Mus musculus Transmembrane protein 185B (Tmem185b)

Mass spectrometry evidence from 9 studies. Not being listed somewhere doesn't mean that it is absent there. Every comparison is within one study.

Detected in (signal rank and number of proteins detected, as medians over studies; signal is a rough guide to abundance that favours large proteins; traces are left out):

* T-cell blasts | no. 510 of 4100 (1 study)
* BMA3.1A7 cells | no. 3900 of 5500 (1 study)
* immortalized bone marrow-derived macrophages | no. 4200 of 6300 (1 study)
* lung | no. 5700 of 9700 (1 study)
* embryonic fibroblasts | no. 5800 of 9000 (1 study)
* hepatoma cells | no. 6000 of 8600 (1 study)

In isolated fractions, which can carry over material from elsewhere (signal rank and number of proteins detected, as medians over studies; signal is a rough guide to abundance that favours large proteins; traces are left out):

* T-cell blasts, exosomes | no. 160 of 3100 (1 study)
* T-cell blasts, T-cell immunological synaptosomes | no. 350 of 3300 (1 study)

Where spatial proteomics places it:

* plasma membrane | E14TG2a cells

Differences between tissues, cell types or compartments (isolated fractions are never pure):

* extracellular vesicles from mouse 4T1 breast cancer cells | MoVes vs small EVs | 3.7× higher (n=3)
* extracellular vesicles from mouse 4T1 breast cancer cells | MoVes vs large EVs | 3.3× higher (n=3)
* Mus musculus T-cell blasts | TIS vs parental cell lysate | 2.3× higher (n=3)
* Mus musculus T-cell blasts | exosomes vs parental cell lysate | 8.1× higher (n=3)
* Mus musculus T-cell blasts | TIS vs parental cell lysate | 12× higher (n=3)

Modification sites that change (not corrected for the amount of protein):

* S333 phosphorylation (Q8R3R5): mouse Ba/F3 pro-B cells expressing JAK2 | ruxolitinib and EPO vs EPO alone, wild-type JAK2 | 1.5× lower (n=4)
* S333 phosphorylation (Q8R3R5): mouse Ba/F3 pro-B cells expressing JAK2 V617F | Ybx1 shRNA knockdown vs non-targeting shRNA | 2.5× lower (n=4)
* Y337 phosphotyrosine (Q8R3R5): mouse NMuMG mammary epithelial cells stably expressing the indicated construct | Fgfr2 lacking exon 18 vs full-length Fgfr2 | 1.7× lower (n=3)